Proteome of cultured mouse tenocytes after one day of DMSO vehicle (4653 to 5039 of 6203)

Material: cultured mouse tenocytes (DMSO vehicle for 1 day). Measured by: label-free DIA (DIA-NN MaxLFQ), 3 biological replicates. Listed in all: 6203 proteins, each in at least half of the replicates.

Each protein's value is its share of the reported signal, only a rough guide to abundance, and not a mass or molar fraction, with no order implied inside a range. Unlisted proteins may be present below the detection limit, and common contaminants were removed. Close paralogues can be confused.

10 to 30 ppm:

| Symbol | Protein name |
| --- | --- |
| Abcd4 | Lysosomal cobalamin transporter ABCD4 |
| Abhd14b | Putative protein-lysine deacylase ABHD14B |
| Abhd17b | Alpha/beta hydrolase domain-containing protein 17B |
| Abi2 | Abl interactor 2 |
| Abl2 | Tyrosine-protein kinase ABL2 |
| Adarb1 | Double-stranded RNA-specific editase 1 |
| Adss1 | Adenylosuccinate synthetase isozyme 1 |
| Afg1l | AFG1-like ATPase |
| Ahdc1 | Transcription factor Gibbin |
| Ak5 | Adenylate kinase isoenzyme 5 |
| Aldh5a1 | Succinate-semialdehyde dehydrogenase, mitochondrial |
| Alkbh3 | Alpha-ketoglutarate-dependent dioxygenase alkB homolog 3 |
| Alkbh8 | tRNA (carboxymethyluridine(34)-5-O)-methyltransferase ALKBH8 |
| Alpl | Alkaline phosphatase, tissue-nonspecific isozyme |
| Amph | Amphiphysin |
| Amz2 | Archaemetzincin-2 |
| Ankrd44 | Serine/threonine-protein phosphatase 6 regulatory ankyrin repeat subunit B |
| Ankzf1 | tRNA endonuclease ANKZF1 |
| Aoc3 | Amine oxidase [copper-containing] 3 |
| Ap4e1 | AP-4 complex subunit epsilon-1 |
| Apba3 | Amyloid-beta A4 precursor protein-binding family A member 3 |
| Aph1a | Gamma-secretase subunit APH-1A |
| Appl2 | DCC-interacting protein 13-beta |
| Arhgap12 | Rho GTPase-activating protein 12 |
| Arhgap22 | Rho GTPase-activating protein 22 |
| Arhgef10 | Rho guanine nucleotide exchange factor 10 |
| Arhgef5 | Rho guanine nucleotide exchange factor 5 |
| Arih2 | E3 ubiquitin-protein ligase ARIH2 |
| Arsa | Arylsulfatase A |
| Asrgl1 | Isoaspartyl peptidase/L-asparaginase |
| Atp2b4 | Plasma membrane calcium-transporting ATPase 4 |
| Atp7a | Copper-transporting ATPase 1 |
| Atpaf1 | ATP synthase mitochondrial F1 complex assembly factor 1 |
| Atraid | All-trans retinoic acid-induced differentiation factor |
| Atxn1 | Ataxin-1 |
| Aurka | Aurora kinase A |
| Baz1a | Bromodomain adjacent to zinc finger domain protein 1A |
| Bckdk | Branched-chain alpha-ketoacid dehydrogenase kinase |
| Bcs1l | Mitochondrial chaperone BCS1 |
| Bdh1 | D-beta-hydroxybutyrate dehydrogenase, mitochondrial |
| Bpgm | Bisphosphoglycerate mutase |
| Brk1 | Protein BRICK1 |
| Ca2 | Carbonic anhydrase 2 |
| Calcoco1 | Calcium-binding and coiled-coil domain-containing protein 1 |
| Calhm5 | Calcium homeostasis modulator protein 5 |
| Cblb | E3 ubiquitin-protein ligase CBL-B |
| Ccdc167 | Coiled-coil domain-containing protein 167 |
| Ccm2 | Cerebral cavernous malformations protein 2 homolog |
| Ccpg1 | Cell cycle progression protein 1 |
| Cdc20 | Cell division cycle protein 20 homolog |
| Cdh3 | Cadherin-3 |
| Cdh6 | Cadherin-6 |
| Cdkn1a | Cyclin-dependent kinase inhibitor 1 |
| Chchd2 | Coiled-coil-helix-coiled-coil-helix domain-containing protein 2 |
| Chd8 | Chromodomain-helicase-DNA-binding protein 8 |
| Chic2 | Cysteine-rich hydrophobic domain-containing protein 2 |
| Chtf18 | Chromosome transmission fidelity protein 18 homolog |
| Cic | Protein capicua homolog |
| Clcn4 | H(+)/Cl(-) exchange transporter 4 |
| Clp1 | Polyribonucleotide 5'-hydroxyl-kinase Clp1 |
| Cnot8 | CCR4-NOT transcription complex subunit 8 |
| Cnrip1 | CB1 cannabinoid receptor-interacting protein 1 |
| Cntnap1 | Contactin-associated protein 1 |
| Coro7 | Coronin-7 |
| Ctc1 | CST complex subunit CTC1 |
| Ctdsp1 | Carboxy-terminal domain RNA polymerase II polypeptide A small phosphatase 1 |
| Ctu2 | Cytoplasmic tRNA 2-thiolation protein 2 |
| Cwf19l1 | CWF19-like protein 1 |
| Cx3cl1 | Fractalkine |
| Cyfip2 | Cytoplasmic FMR1-interacting protein 2 |
| Cyhr1 |  |
| Dcaf1 | DDB1- and CUL4-associated factor 1 |
| Dcaf5 | DDB1- and CUL4-associated factor 5 |
| Dcp1a | mRNA-decapping enzyme 1A |
| Ddx51 | ATP-dependent RNA helicase DDX51 |
| Def6 | Differentially expressed in FDCP 6 |
| Dennd5a | DENN domain-containing protein 5A |
| Dera | Deoxyribose-phosphate aldolase |
| Dhps | Deoxyhypusine synthase |
| Dhx8 | ATP-dependent RNA helicase DHX8 |
| Dnajc16 | DnaJ homolog subfamily C member 16 |
| Dnajc17 | DnaJ homolog subfamily C member 17 |
| Dnajc21 | DnaJ homolog subfamily C member 21 |
| Dock11 | Dedicator of cytokinesis protein 11 |
| Dock6 | Dedicator of cytokinesis protein 6 |
| Dpy19l3 | Protein C-mannosyl-transferase DPY19L3 |
| Dpy19l4 | Probable C-mannosyltransferase DPY19L4 |
| Drosha | Ribonuclease 3 |
| Dstyk | Dual serine/threonine and tyrosine protein kinase |
| Dtd1 | D-aminoacyl-tRNA deacylase 1 |
| Dusp3 | Dual specificity protein phosphatase 3 |
| Dvl1 | Segment polarity protein dishevelled homolog DVL-1 |
| Dvl3 | Segment polarity protein dishevelled homolog DVL-3 |
| Eef1akmt4-Ece2 | EEF1AKMT4-ECE2 readthrough transcript protein |
| Eif1a | Eukaryotic translation initiation factor 1A |
| Eif2ak4 | eIF-2-alpha kinase GCN2 |
| Elp5 | Elongator complex protein 5 |
| Emc10 | ER membrane protein complex subunit 10 |
| Eml4 | Echinoderm microtubule-associated protein-like 4 |
| Epn1 | Epsin-1 |
| Etv6 | Transcription factor ETV6 |
| Eya3 | Protein phosphatase EYA3 |
| Fadd | FAS-associated death domain protein |
| Fahd1 | Oxaloacetate tautomerase FAHD1, mitochondrial |
| Fam234b | Protein FAM234B |
| Fam76b | Protein FAM76B |
| Fanci | Fanconi anemia group I protein homolog |
| Fas | Tumor necrosis factor receptor superfamily member 6 |
| Fbxo3 | F-box only protein 3 |
| Fdft1 | Squalene synthase |
| Fgfr1 | Fibroblast growth factor receptor 1 |
| FRRS1 | Ferric-chelate reductase 1 |
| Gask1b | Golgi-associated kinase 1B |
| Gatb | Glutamyl-tRNA(Gln) amidotransferase subunit B, mitochondrial |
| Gdap2 | Ganglioside-induced differentiation-associated protein 2 |
| Gfer | FAD-linked sulfhydryl oxidase ALR |
| Ggh | Gamma-glutamyl hydrolase |
| Ggps1 | Geranylgeranyl pyrophosphate synthase |
| Gid4 | Glucose-induced degradation protein 4 homolog |
| Gins4 | DNA replication complex GINS protein SLD5 |
| Gm2a | Ganglioside GM2 activator |
| Gorab | RAB6-interacting golgin |
| Gosr2 | Golgi SNAP receptor complex member 2 |
| Gpalpp1 | GPALPP motifs-containing protein 1 |
| Gpatch1 | G patch domain-containing protein 1 |
| Gpr176 | G-protein coupled receptor 176 |
| Gpr39 | G-protein coupled receptor 39 |
| Haus5 | HAUS augmin-like complex subunit 5 |
| Haus8 | HAUS augmin-like complex subunit 8 |
| Hgf | Hepatocyte growth factor |
| Hibadh | 3-hydroxyisobutyrate dehydrogenase, mitochondrial |
| Hint2 | Adenosine 5'-monophosphoramidase HINT2 |
| Hip1r | Huntingtin-interacting protein 1-related protein |
| Hoxc10 | Homeobox protein Hox-C10 |
| Hps6 | BLOC-2 complex member HPS6 |
| Hsdl1 | Inactive hydroxysteroid dehydrogenase-like protein 1 |
| Hspa12b | Heat shock 70 kDa protein 12B |
| Ifrd1 | Interferon-related developmental regulator 1 |
| Ift172 | Intraflagellar transport protein 172 homolog |
| Ift70b | Intraflagellar transport protein 70B |
| Ift81 | Intraflagellar transport protein 81 homolog |
| Igfbp3 | Insulin-like growth factor-binding protein 3 |
| Incenp | Inner centromere protein |
| Insr | Insulin receptor |
| Ints4 | Integrator complex subunit 4 |
| Iqsec1 | IQ motif and SEC7 domain-containing protein 1 |
| Ireb2 | Iron-responsive element-binding protein 2 |
| Isy1 | Pre-mRNA-splicing factor ISY1 homolog |
| Itga2 | Integrin alpha-2 |
| Itpripl2 | Inositol 1,4,5-trisphosphate receptor-interacting protein-like 2 |
| Jpt2 | Jupiter microtubule associated homolog 2 |
| Jund | Transcription factor JunD |
| Kat7 | Histone acetyltransferase KAT7 |
| Kat8 | Histone acetyltransferase KAT8 |
| Katna1 | Katanin p60 ATPase-containing subunit A1 |
| Kiaa0319l | Dyslexia-associated protein KIAA0319-like protein |
| Kif22 | Kinesin-like protein KIF22 |
| Kif23 | Kinesin-like protein KIF23 |
| Kin | DNA/RNA-binding protein KIN17 |
| Klhl26 | Kelch-like protein 26 |
| Ksr1 | Kinase suppressor of Ras 1 |
| Kti12 | Protein KTI12 homolog |
| L2hgdh | L-2-hydroxyglutarate dehydrogenase, mitochondrial |
| Lamb2 | Laminin subunit beta-2 |
| Letmd1 | LETM1 domain-containing protein 1 |
| Lgals3bp | Galectin-3-binding protein |
| Lgals9 | Galectin-9 |
| Lhfpl6 | LHFPL tetraspan subfamily member 6 protein |
| Lias | Lipoyl synthase, mitochondrial |
| Lrch2 | Leucine-rich repeat and calponin homology domain-containing protein 2 |
| Lsm4 | U6 snRNA-associated Sm-like protein LSm4 |
| Lsp1 | Lymphocyte-specific protein 1 |
| Ly75 | Lymphocyte antigen 75 |
| Lyn | Tyrosine-protein kinase Lyn |
| Lyplal1 | Lysophospholipase-like protein 1 |
| Macrod1 | ADP-ribose glycohydrolase MACROD1 |
| Magi3 | Membrane-associated guanylate kinase, WW and PDZ domain-containing protein 3 |
| Mapk8 | Mitogen-activated protein kinase 8 |
| Mavs | Mitochondrial antiviral-signaling protein |
| Maz | Myc-associated zinc finger protein |
| Mcat | Malonyl-CoA-acyl carrier protein transacylase, mitochondrial |
| Mcl1 | Induced myeloid leukemia cell differentiation protein Mcl-1 homolog |
| Mcur1 | Mitochondrial calcium uniporter regulator 1 |
| Med12 | Mediator of RNA polymerase II transcription subunit 12 |
| Med22 | Mediator of RNA polymerase II transcription subunit 22 |
| Med23 | Mediator of RNA polymerase II transcription subunit 23 |
| Med24 | Mediator of RNA polymerase II transcription subunit 24 |
| Mettl2 | tRNA N(3)-cytidine methyltransferase METTL2 |
| Mfsd1 | Lysosomal dipeptide transporter MFSD1 |
| Mgarp | Protein MGARP |
| Mgat4b | Alpha-1,3-mannosyl-glycoprotein 4-beta-N-acetylglucosaminyltransferase B |
| Mgll | Monoglyceride lipase |
| Micall1 | MICAL-like protein 1 |
| Mier1 | Mesoderm induction early response protein 1 |
| Mindy1 | Ubiquitin carboxyl-terminal hydrolase MINDY-1 |
| Mipep | Mitochondrial intermediate peptidase |
| Morc2a | ATPase MORC2A |
| Morc3 | MORC family CW-type zinc finger protein 3 |
| Mphosph8 | M-phase phosphoprotein 8 |
| Mpp2 | MAGUK p55 subfamily member 2 |
| Mrpl48 | Large ribosomal subunit protein mL48 |
| Mrps18a | Large ribosomal subunit protein mL66 |
| Mta3 | Metastasis-associated protein MTA3 |
| Mtatp8 | ATP synthase F(0) complex subunit 8 |
| Mtmr3 | Phosphatidylinositol-3,5-bisphosphate 3-phosphatase MTMR3 |
| Mtnd5 | NADH-ubiquinone oxidoreductase chain 5 |
| Mvk | Mevalonate kinase |
| Myoc | Myocilin |
| Naa16 | N-alpha-acetyltransferase 16, NatA auxiliary subunit |
| Naf1 | H/ACA ribonucleoprotein complex non-core subunit NAF1 |
| Nagpa | N-acetylglucosamine-1-phosphodiester alpha-N-acetylglucosaminidase |
| Nat9 | Alpha/beta-tubulin-N-acetyltransferase 9 |
| Ncapd3 | Condensin-2 complex subunit D3 |
| Ncapg2 | Condensin-2 complex subunit G2 |
| Nck2 | Cytoplasmic protein NCK2 |
| Ncor1 | Nuclear receptor corepressor 1 |
| Nde1 | Nuclear distribution protein nudE homolog 1 |
| Ndn | Necdin |
| Ndufs6 | NADH dehydrogenase [ubiquinone] iron-sulfur protein 6, mitochondrial |
| Nek6 | Serine/threonine-protein kinase Nek6 |
| Nemp1 | Nuclear envelope integral membrane protein 1 |
| Nepro | Nucleolus and neural progenitor protein |
| Nfat5 | Nuclear factor of activated T-cells 5 |
| Nfatc1 | Nuclear factor of activated T-cells, cytoplasmic 1 |
| Nfrkb | Nuclear factor related to kappa-B-binding protein |
| Nfu1 | NFU1 iron-sulfur cluster scaffold homolog, mitochondrial |
| Nit1 | Deaminated glutathione amidase |
| Nme7 | Nucleoside diphosphate kinase homolog 7 |
| Nop9 | Nucleolar protein 9 |
| Nsd2 | Histone-lysine N-methyltransferase NSD2 |
| Nsd3 | Histone-lysine N-methyltransferase NSD3 |
| Nsg1 | Neuronal vesicle trafficking-associated protein 1 |
| Nsmce2 | E3 SUMO-protein ligase NSE2 |
| Nup43 | Nucleoporin Nup43 |
| Nup54 | Nuclear pore complex protein Nup54 |
| Nynrin | Protein NYNRIN |
| Optn | Optineurin |
| Paat | ATPase PAAT |
| Pafah1b3 | Platelet-activating factor acetylhydrolase IB subunit alpha1 |
| Pafah2 | Platelet-activating factor acetylhydrolase 2, cytoplasmic |
| Pak4 | Serine/threonine-protein kinase PAK 4 |
| Pan3 | PAN2-PAN3 deadenylation complex subunit Pan3 |
| Pank4 | 4'-phosphopantetheine phosphatase |
| Paox | Peroxisomal N(1)-acetyl-spermine/spermidine oxidase |
| Paxbp1 | PAX3- and PAX7-binding protein 1 |
| Pcdh12 | Protocadherin-12 |
| Pcmtd2 | Protein-L-isoaspartate O-methyltransferase domain-containing protein 2 |
| Pde4a | 3',5'-cyclic-AMP phosphodiesterase 4A |
| Pde4dip | Myomegalin |
| Pdlim4 | PDZ and LIM domain protein 4 |
| Pex1 | Peroxisomal ATPase PEX1 |
| Pgs1 | CDP-diacylglycerol--glycerol-3-phosphate 3-phosphatidyltransferase, mitochondrial |
| Phf14 | PHD finger protein 14 |
| Pinx1 | PIN2/TERF1-interacting telomerase inhibitor 1 |
| Pja2 | E3 ubiquitin-protein ligase Praja-2 |
| Plekha3 | Pleckstrin homology domain-containing family A member 3 |
| Pogz | Pogo transposable element with ZNF domain |
| Pold3 | DNA polymerase delta subunit 3 |
| Polr1d | DNA-directed RNA polymerases I and III subunit RPAC2 |
| Polr1f | DNA-directed RNA polymerase I subunit RPA43 |
| Polr3c | DNA-directed RNA polymerase III subunit RPC3 |
| Polr3e | DNA-directed RNA polymerase III subunit RPC5 |
| Pop4 | Ribonuclease P protein subunit p29 |
| Ppp1r11 | E3 ubiquitin-protein ligase PPP1R11 |
| Ppp1r12b | Protein phosphatase 1 regulatory subunit 12B |
| Ppt2 | Lysosomal thioesterase PPT2 |
| Prickle2 | Prickle-like protein 2 |
| Prim2 | DNA primase large subunit |
| Prkd2 | Serine/threonine-protein kinase D2 |
| Prmt7 | Protein arginine N-methyltransferase 7 |
| Prpf38b | Pre-mRNA-splicing factor 38B |
| Prss23 | Serine protease 23 |
| Prxl2b | Prostamide/prostaglandin F synthase |
| Ptprm | Receptor-type tyrosine-protein phosphatase mu |
| Pusl1 | tRNA pseudouridine synthase-like 1 |
| Q80WR5 | UPF0688 protein C1orf174 homolog |
| Q91WD4 | UPF0415 protein C7orf25 homolog |
| Q9CRC3 | UPF0235 protein C15orf40 homolog |
| Rab28 | Ras-related protein Rab-28 |
| Rab39b | Ras-related protein Rab-39B |
| Rab6b | Ras-related protein Rab-6B |
| Rabac1 | Prenylated Rab acceptor protein 1 |
| Rabepk | Rab9 effector protein with kelch motifs |
| Rap1gap2 | Rap1 GTPase-activating protein 2 |
| Rbck1 | RanBP-type and C3HC4-type zinc finger-containing protein 1 |
| Rbfox2 | RNA binding protein fox-1 homolog 2 |
| Rbm15b | Putative RNA-binding protein 15B |
| Rbm47 | RNA-binding protein 47 |
| Rbp1 | Retinol-binding protein 1 |
| Rbsn | Rabenosyn-5 |
| Rcc1l | RCC1-like G exchanging factor-like protein |
| Rcor3 | REST corepressor 3 |
| Recql | ATP-dependent DNA helicase Q1 |
| Rida | 2-iminobutanoate/2-iminopropanoate deaminase |
| Rlim | E3 ubiquitin-protein ligase RLIM |
| Rnase4 | Ribonuclease 4 |
| Rnf114 | E3 ubiquitin-protein ligase RNF114 |
| Rnf123 | E3 ubiquitin-protein ligase RNF123 |
| Rnf13 | E3 ubiquitin-protein ligase RNF13 |
| Rpap1 | RNA polymerase II-associated protein 1 |
| Rpia | Ribose-5-phosphate isomerase |
| Rrad | GTP-binding protein RAD |
| Rtf2 | Replication termination factor 2 |
| S100a13 | Protein S100-A13 |
| Samtor | S-adenosylmethionine sensor upstream of mTORC1 |
| Sars2 | Serine--tRNA ligase, mitochondrial |
| Scai | Protein SCAI |
| Scarb1 | Scavenger receptor class B member 1 |
| Secisbp2l | Selenocysteine insertion sequence-binding protein 2-like |
| Selenoo | Protein adenylyltransferase SelO, mitochondrial |
| Selenot | Thioredoxin reductase-like selenoprotein T |
| Senp1 | Sentrin-specific protease 1 |
| Setd1a | Histone-lysine N-methyltransferase SETD1A |
| Sgcb | Beta-sarcoglycan |
| Sgo2a | Shugoshin 2A |
| Sh2b1 | SH2B adapter protein 1 |
| Sirt1 | NAD-dependent protein deacetylase sirtuin-1 |
| Slc31a1 | High affinity copper uptake protein 1 |
| Slc35c1 | GDP-fucose transporter 1 |
| Slc35e1 | Solute carrier family 35 member E1 |
| Smarca2 | SWI/SNF-related matrix-associated actin-dependent regulator of chromatin subfamily A member 2 |
| Smarcad1 | SWI/SNF-related matrix-associated actin-dependent regulator of chromatin subfamily A containing DEAD/H box 1 |
| Smarcal1 | SWI/SNF-related matrix-associated actin-dependent regulator of chromatin subfamily A-like protein 1 |
| Smg7 | Nonsense-mediated mRNA decay factor SMG7 |
| Snx33 | Sorting nexin-33 |
| Snx8 | Sorting nexin-8 |
| Sphk1 | Sphingosine kinase 1 |
| Spty2d1 | Protein SPT2 homolog |
| Sra1 | Steroid receptor RNA activator 1 |
| Sri | Sorcin |
| Stag1 | Cohesin subunit SA-1 |
| Stat2 | Signal transducer and activator of transcription 2 |
| Stk10 | Serine/threonine-protein kinase 10 |
| Synrg | Synergin gamma |
| Szrd1 | SUZ RNA-binding domain-containing |
| Tada3 | Transcriptional adapter 3 |
| Taf12 | Transcription initiation factor TFIID subunit 12 |
| Tanc1 | Protein TANC1 |
| Tasor | Protein TASOR |
| Tbck | TBC domain-containing protein kinase-like protein |
| Tbpl1 | TATA box-binding protein-like 1 |
| Tbx3 | T-box transcription factor TBX3 |
| Tcf7l2 | Transcription factor 7-like 2 |
| Tcp11l2 | T-complex protein 11-like protein 2 |
| Tep1 | Telomerase protein component 1 |
| Tfe3 | Transcription factor E3 |
| Tgfbr1 | TGF-beta receptor type-1 |
| Tgfbrap1 | Transforming growth factor-beta receptor-associated protein 1 |
| Tiam1 | Rho guanine nucleotide exchange factor TIAM1 |
| Timm22 | Mitochondrial import inner membrane translocase subunit Tim22 |
| Tmem131 | Transmembrane protein 131 |
| Tmem161a | Transmembrane protein 161A |
| Tnfaip2 | Tumor necrosis factor alpha-induced protein 2 |
| Tnrc6b | Trinucleotide repeat-containing gene 6B protein |
| Tom1l1 | TOM1-like protein 1 |
| Topbp1 | DNA topoisomerase 2-binding protein 1 |
| Tp53bp2 | Apoptosis-stimulating of p53 protein 2 |
| Tpmt | Thiopurine S-methyltransferase |
| Tprg1l | Tumor protein p63-regulated gene 1-like protein |
| Traf2 | TNF receptor-associated factor 2 |
| Trafd1 | TRAF-type zinc finger domain-containing protein 1 |
| Trappc10 | Trafficking protein particle complex subunit 10 |
| Trim24 | Transcription intermediary factor 1-alpha |
| Trmt61a | tRNA (adenine(58)-N(1))-methyltransferase catalytic subunit TRMT61A |
| Tsen34 | tRNA-splicing endonuclease subunit Sen34 |
| Ttc12 | Tetratricopeptide repeat protein 12 |
| Ttc7a | Tetratricopeptide repeat protein 7A |
| Tubgcp4 | Gamma-tubulin complex component 4 |
| Tut4 | Terminal uridylyltransferase 4 |
| Txnrd2 | Thioredoxin reductase 2, mitochondrial |
| Txnrd3 | Thioredoxin reductase 3 |
| Tyw1 | S-adenosyl-L-methionine-dependent tRNA 4-demethylwyosine synthase TYW1 |
| Tyw5 | tRNA wybutosine-synthesizing protein 5 |
| Ubac1 | Ubiquitin-associated domain-containing protein 1 |
| Ubap1 | Ubiquitin-associated protein 1 |
| Ubtd1 | Ubiquitin domain-containing protein 1 |
| Uqcrb | Cytochrome b-c1 complex subunit 7 |
| Uxs1 | UDP-glucuronic acid decarboxylase 1 |
| Vegfd | Vascular endothelial growth factor D |
| Vezt | Vezatin |
| Vps13a | Intermembrane lipid transfer protein VPS13A |
| Wdfy2 | WD repeat and FYVE domain-containing protein 2 |
| Wtap | Pre-mRNA-splicing regulator WTAP |
| Xpnpep3 | Xaa-Pro aminopeptidase 3 |
| Yeats4 | YEATS domain-containing protein 4 |
| Zfp2 | Zinc finger protein ZFP2 |
| Zmym4 | Zinc finger MYM-type protein 4 |